## Homo sapiens SH3GL2 – Endophilin-A1 [Q99962]

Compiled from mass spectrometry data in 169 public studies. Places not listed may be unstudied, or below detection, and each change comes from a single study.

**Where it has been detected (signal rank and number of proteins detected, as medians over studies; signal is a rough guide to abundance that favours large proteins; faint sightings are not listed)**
• Purkinje cells | no. 34 of 3400 (1 study)
• CA1 region of hippocampus | no. 100 of 5300 (1 study)
• perirhinal cortex | no. 100 of 4900 (1 study)
• temporal cortex | no. 100 of 4800 (2 studies, 96 to 110)
• entorhinal cortex | no. 110 of 4800 (1 study)
• dorsolateral prefrontal cortex | no. 89 of 2800 (1 study)
• middle temporal gyrus | no. 100 of 3200 (1 study)
• hippocampus | no. 120 of 4100 (4 studies, 110 to 210)
• sensorimotor cortex | no. 130 of 3200 (1 study)
• hippocampal graft (Homo sapiens with Mus musculus) | no. 210 of 7600 (1 study)
• prefrontal cortex | no. 100 of 1600 (3 studies, 74 to 110)
• frontal cortex | no. 160 of 3500 (6 studies, 74 to 270)
• cerebral cortex | no. 180 of 4600 (6 studies, 90 to 590)
• cerebellar cortex | no. 110 of 1500 (1 study)
• premotor cortex | no. 180 of 3700 (1 study)
• temporal lobe | no. 200 of 3800 (1 study)
• parietal cortex | no. 200 of 3700 (1 study)
• aortic smooth muscle cells | no. 250 of 5300 (1 study)
• cerebellum | no. 220 of 3700 (5 studies, 130 to 320)
• brain | no. 250 of 4300 (6 studies, 69 to 700)
• amygdala | no. 170 of 1700 (1 study)
• medulla oblongata | no. 230 of 2900 (1 study)
• substantia nigra | no. 260 of 3200 (4 studies, 240 to 1000)
• dentate gyrus | no. 350 of 4900 (1 study)
• motor cortex | no. 340 of 3000 (1 study)
• brain parenchyma | no. 160 of 570 (1 study)
• meninges | no. 330 of 2400 (1 study)
• occipital cortex | no. 430 of 3800 (1 study)
• white matter | no. 350 of 2000 (6 studies, 150 to 620)
• brain capillary | no. 170 of 390 (1 study)
• cerebral arteries | no. 180 of 430 (1 study)
• medulloblastoma | no. 950 of 7700 (2 studies, 720 to 1200)
• high-grade glioma | no. 700 of 3500 (2 studies, 630 to 770)
• glioblastoma | no. 830 of 4300 (4 studies, 630 to 1900)
• brainstem | no. 810 of 4000 (1 study)
• glioblastoma tumor | no. 730 of 3100 (1 study)
• medulloblastoma tumor | no. 1200 of 8300 (1 study)
• 2-cell embryo | no. 1100 of 6100 (1 study)
• cortical plate | no. 720 of 2600 (1 study)
• germinal vesicle oocytes | no. 1100 of 6000 (1 study)
• olfactory bulb | no. 810 of 3000 (2 studies, 390 to 1200)
• Flp-In T-REx 293 cells | no. 1500 of 8300 (1 study)
• neural retina | no. 470 of 810 (1 study)
• pancreatic islets | no. 1200 of 5200 (2 studies, 640 to 1800)
• retina | no. 1100 of 4100 (2 studies, 1000 to 1200)
• MAST109 cells | no. 1700 of 8700 (1 study)
• KCNR cells | no. 1800 of 8700 (1 study)
• oocytes | no. 840 of 1900 (1 study)
• LPS141 cells | no. 1800 of 8200 (1 study)
• exocrine pancreas | no. 1600 of 6700 (1 study)
• cortical neurons | no. 990 of 2200 (1 study)
• Mast97 cells | no. 2000 of 8700 (1 study)
• kidney | no. 1800 of 5200 (2 studies, 1200 to 2300)
• SEM cells | no. 2300 of 8100 (1 study)
• cortical organoids | no. 1800 of 4900 (2 studies)
• spleen | no. 1500 of 3200 (1 study)
• neural progenitor cells | no. 2300 of 6500 (2 studies, 680 to 3900)
• pancreatic neuroendocrine neoplasm | no. 2600 of 7000 (1 study)
• lymphoma cell lines | no. 3200 of 9100 (1 study)
• HEK293 cells | no. 2900 of 7200 (10 studies, middle half 1600 to 4600)
• pheochromocytoma cells | no. 2100 of 3600 (1 study)
• iPSC-derived neurons | no. 3000 of 6800 (4 studies, 2200 to 3700)
• neurons | no. 2800 of 5800 (1 study)
• MKL-1 cells (Homo sapiens with Merkel cell polyomavirus) | no. 2300 of 3900 (1 study)
• T-REx-293 cells | no. 3500 of 8900 (1 study)
• cerebral organoids | no. 2900 of 6100 (5 studies, 1800 to 4700)
• iPSC-derived dopaminergic neurons | no. 3500 of 8800 (1 study)
• left ventricle | no. 3000 of 6200 (3 studies, 2800 to 3600)
• heart | no. 2500 of 4400 (2 studies, 2400 to 2700)
• craniopharyngioma | no. 2300 of 3600 (1 study)
• COR-L24 cells | no. 3600 of 8500 (1 study)
• LM3 cells | no. 3000 of 5300 (1 study)
• telencephalic organoids | no. 3200 of 5900 (1 study)
• interventricular septum | no. 3100 of 5400 (1 study)
• double-positive cells | no. 3200 of 5800 (1 study)
• DLD-1 cells | no. 4100 of 8900 (3 studies, 3800 to 4500)
• induced neurons | no. 3800 of 7600 (3 studies, 1300 to 4200)
• NCI-H660 cells | no. 4300 of 9500 (1 study)
• myocardium | no. 3400 of 6000 (1 study)
• blastocyst | no. 3400 of 5800 (1 study)
• hESC-derived organoids | no. 3900 of 7200 (1 study)
• kidney tubulointerstitium | no. 3900 of 6800 (1 study)
• GP2d cells | no. 4000 of 6700 (1 study)
• HEK293 Flp-In cells | no. 4600 of 8400 (1 study)
• iPSC-derived midbrain dopaminergic neurons | no. 4100 of 6800 (2 studies, 3800 to 4500)
• LGG275 astrocytoma cells | no. 3700 of 5300 (1 study)
• RC-K8 cells | no. 4500 of 7800 (1 study)
• iPSC-derived neural cells | no. 4600 of 8300 (1 study)
• lung | no. 5200 of 9800 (2 studies, 4400 to 6000)
• Flp-In 293 cells | no. 4800 of 7700 (1 study)
• QBI-293 cells | no. 4600 of 7000 (1 study)
• D283 Med cells | no. 5500 of 9600 (1 study)
• mesangial cells | no. 4700 of 6800 (1 study)
• iPSC-derived retinal pigment epithelium | no. 5200 of 7600 (1 study)
• KYSE-270 cells | no. 5500 of 8300 (1 study)
• kidney endothelial cells | no. 5900 of 8500 (1 study)
• Merkel cell carcinoma xenograft tumor (Homo sapiens with Mus musculus) | no. 6800 of 11000 (1 study)
• prostate cancer cells | no. 6500 of 9600 (1 study)

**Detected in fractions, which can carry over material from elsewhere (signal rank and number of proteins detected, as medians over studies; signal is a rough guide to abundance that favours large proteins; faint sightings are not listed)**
• cerebral cortex, synaptoneurosomes | no. 99 of 5400 (1 study)
• brain, total lysate | no. 52 of 1100 (1 study)
• frontal cortex, aggregate-depleted supernatant | no. 110 of 1500 (1 study)
• brain, sarkosyl-insoluble fraction | no. 150 of 2500 (1 study)
• prefrontal cortex, extracellular matrix | no. 58 of 350 (1 study)
• cerebral cortex, microvessels | no. 250 of 6100 (1 study)
• brain, extracellular vesicles | no. 210 of 2400 (2 studies, 150 to 270)
• parietal cortex, extracellular matrix | no. 120 of 590 (1 study)
• cerebellum, extracellular matrix | no. 99 of 390 (1 study)
• frontal cortex, sarkosyl-insoluble fraction | no. 200 of 1400 (2 studies, 41 to 360)
• cerebral cortex, synaptosomes | no. 160 of 840 (1 study)
• white matter, extracellular vesicles | no. 330 of 3500 (1 study)
• brain, extracellular matrix | no. 210 of 1200 (1 study)
• brain microvessels, microvessels | no. 250 of 1600 (1 study)
• Brodmann area 39 cortex, sarkosyl-insoluble fraction | no. 220 of 1200 (1 study)
• frontal cortex, high-speed pellet | no. 220 of 1100 (1 study)
• spinal cord, synaptoneurosomes | no. 560 of 5500 (1 study)
• retina, RIPA buffer extract | no. 520 of 4600 (1 study)
• substantia nigra, neuromelanin granules | no. 350 of 1800 (1 study)
• hippocampus, RIPA buffer extract | no. 540 of 4200 (1 study)
• frontal cortex, extracellular matrix | no. 250 of 900 (1 study)
• angular gyrus, sarkosyl-insoluble fraction | no. 880 of 7500 (1 study)
• middle frontal gyrus, membranes | no. 420 of 1700 (1 study)
• hippocampus, lysis buffer extract | no. 720 of 4300 (1 study)
• angular gyrus, Sarkosyl-soluble fraction | no. 740 of 4000 (1 study)
• retina, lysis buffer extract | no. 890 of 4400 (1 study)
• brain white matter, myelin | no. 920 of 4600 (1 study)
• LAPC-4 cells, extracellular vesicles | no. 1400 of 5600 (1 study)

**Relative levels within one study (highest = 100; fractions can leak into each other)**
• CAL-51 cells 100, SUM149PT cells 77, HCC1143 cells 20, BT-20 cells 16, down to T47D cells 8
• A3 cells 100, Jurkat cells 54, MOLT-14 cells 25, TALL-104 cells 16, down to NALL-1 cells 4
• COR-L24 cells 100, KYSE-270 cells 23
• Jurkat cells 100, LPS141 cells 37

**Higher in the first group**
• term vs second trimester gestation — extracellular vesicles isolated from human amniotic fluid — 6× (n=6)
• day 70 vs day 0 of differentiation — human cerebral organoids derived from stem cells — 2.5× (n=4)
• day 120 vs day 0 of differentiation — human cerebral organoids derived from stem cells — 3.4× (n=4)
• 14 days of differentiation (PBS) vs undifferentiated — human neural stem cells differentiated in culture for 14 days vs human neural stem cells in culture — 1.6× (n=3)
• 5 µM FRB44 vs untreated — patient-derived GNS166 glioma stem cells cultured as adherent neural stem cell cultures — 2.9× (n=4)
• 5 µM FRB56 vs untreated — patient-derived GNS166 glioma stem cells cultured as adherent neural stem cell cultures — 2.9× (n=4)
• hypoxia (1% O2, 1 week) vs normoxia (21% O2) — human HEK293 wild-type cells — 2.2× (n=3)
• Ngn2-induced neurons (18 days) vs hiPSCs — human hiPSC-derived Ngn2-induced neurons vs human hiPSCs — 16× (n=2)
• day 1 vs day 0 of neuronal differentiation — H9 human embryonic stem cells differentiating into induced neurons by NGN2 induction — 3.6× (n=2)
• day 2 vs day 0 of neuronal differentiation — H9 human embryonic stem cells differentiating into induced neurons by NGN2 induction — 5.9× (n=2)
• day 4 vs day 0 of neuronal differentiation — H9 human embryonic stem cells differentiating into induced neurons by NGN2 induction — 2.8× (n=2)
• day 6 vs day 0 of neuronal differentiation — H9 human embryonic stem cells differentiating into induced neurons by NGN2 induction — 1.9× (n=2); this study has 3 more such comparisons
• 9 days of differentiation vs undifferentiated iPSCs — human iPSC-derived NGN2-induced glial-free excitatory neurons (igNeurons) differentiated from iPSCs — quantified only in Day 9 (n=3)
• day 40 neurons vs undifferentiated iPSCs — human iPSC-derived NGN2-induced glial-free excitatory neurons (igNeurons) differentiated from iPSCs — quantified only in Day 40 (n=3)
• iPSC 201B7 vs parental dermal fibroblasts — human induced pluripotent stem cells 201B7 vs human dermal fibroblasts HDF1388 in culture — quantified only in iPSC (n=3)
• day 14 of neuronal differentiation vs undifferentiated iPSCs — human KOLF2.1J iPSCs differentiated into neurons in culture — 1.8× (n=5)
• day 21 of neuronal differentiation vs undifferentiated iPSCs — human KOLF2.1J iPSCs differentiated into neurons in culture — 2.9× (n=5)
• day 28 of neuronal differentiation vs undifferentiated iPSCs — human KOLF2.1J iPSCs differentiated into neurons in culture — 3.7× (n=5)
• day 1 vs day 0 of doxycycline-induced NGN3 differentiation — human NGN3-inducible iPSC-derived neurons (NGN3m line) differentiated in culture — 1.6× (n=3)
• day 3 vs day 0 of doxycycline-induced NGN3 differentiation — human NGN3-inducible iPSC-derived neurons (NGN3m line) differentiated in culture — 1.7× (n=3)
• large cell neuroendocrine carcinoma vs adenocarcinoma — early-stage non-small cell lung cancer tumours — 7.2× (n=10)
• EZH2 inhibitor vs DMSO — human OCI-Ly18 diffuse large B cell lymphoma cells — 1.6× (n=4)
• DOT1L inhibitor plus EZH2 inhibitor vs DMSO — human OCI-Ly18 diffuse large B cell lymphoma cells — 1.6× (n=4)
• ZNF217 knockout vs wild type — human RC-K8 lymphoma cell clones — 5.4× (n=4)
• day 60 vs day 40 — intact dorsal forebrain-enriched telencephalic organoids grown from human H9 embryonic stem cells — 1.6× (n=3)
• day 90 vs day 60 — intact dorsal forebrain-enriched telencephalic organoids grown from human H9 embryonic stem cells — 1.7× (n=3)
• temozolomide for 3 days vs untreated — human U251 glioblastoma cells under continuous temozolomide treatment — 1.5× (n=5)
• temozolomide for 6 days vs untreated — human U251 glioblastoma cells under continuous temozolomide treatment — 1.6× (n=5)

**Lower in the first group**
• ancestral SARS-CoV-2 (7 days) vs UV-inactivated ancestral virus — human Calu-3 lung adenocarcinoma cells — 1.4× (n=3)
• ancestral SARS-CoV-2 (7 days) vs not infected — human Calu-3 lung adenocarcinoma cells — 1.3× (n=3)
• development group (neonates and infants) vs children and adults — brain microvessels isolated from post-mortem human cortex — 5.3× (n=10)
• day 17 of differentiation vs day 0 — human induced pluripotent stem cells differentiated into keratinocytes in culture — quantified only in Day 0 (n=5)
• day 5 vs day 3 of doxycycline-induced NGN3 differentiation — human NGN3-inducible iPSC-derived neurons (NGN3m line) differentiated in culture — 2.1× (n=3)
• 48 h after enzymatic dissociation vs undissociated monolayer — human induced pluripotent stem cell-derived retinal pigment epithelium monolayers — 1.4× (n=3)

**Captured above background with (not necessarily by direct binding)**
• PSMA4-BirA* pull-down vs BirA* alone — streptavidin pull-downs from human HEK293T (Flp-In T-REx 293) cells with tetracycline-induced expression of the biotin ligase BirA*, grown with biotin — 4.4× (n=4)
• PSMC2-BirA* pull-down vs BirA* alone — streptavidin pull-downs from human HEK293T (Flp-In T-REx 293) cells with tetracycline-induced expression of the biotin ligase BirA*, grown with biotin — 5.7× (n=4)

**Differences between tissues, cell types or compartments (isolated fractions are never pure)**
• density fraction 7 (mitochondria-enriched EVs) vs fraction 4 (endo-lysosomal-enriched EVs) — extracellular vesicles isolated by density gradient from postmortem brain tissue of individuals with Alzheimer's disease — 2× lower (n=8)
• density fraction 8 vs fraction 1 — extracellular vesicles isolated by density gradient from postmortem brain tissue of individuals with Alzheimer's disease — 2.3× lower (n=5)
• artery vs adjacent parenchyma, non-demented control — Homo sapiens — 1.8× higher (n=4)
• isolated cerebral vessels vs bulk cortical tissue — cortical brain tissue of healthy adult humans — 4.8× lower (n=4)
• cortical plate vs ventricular zone — microdissected layers of human developing neocortex — 7.5× higher (n=4, technical repeats)
• red HAVOC partition vs bulk section — FFPE IDH-wild-type glioblastoma tissue sections — 1.8× lower (n=3)
• hSYN1::dTomato+ neurons vs SOX2::EGFP+ progenitors at day 40 — Homo sapiens — 1.7× higher (n=3)
• hSYN1::dTomato+ neurons vs SOX2::EGFP+ progenitors at day 60 — Homo sapiens — 3.7× higher (n=3)
• hSYN1::dTomato+ neurons vs SOX2::EGFP+ progenitors at day 90 — Homo sapiens — 2.6× higher (n=3)
• hSYN1::dTomato+ neurons vs SOX2::EGFP+ progenitors at day 120 — Homo sapiens — 2.6× higher (n=3)
• islets vs exocrine tissue, non-pregnant — Homo sapiens — 3× higher (n=6)
• white matter vs cortex in control brain — laser-microdissected formalin-fixed post-mortem human brain tissue — 2.4× lower (n=3)

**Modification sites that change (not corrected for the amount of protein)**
• S262 phosphorylation (Q99962): 10% serum (10 min) vs untreated — human DLD-1 cells — 2× higher (n=4)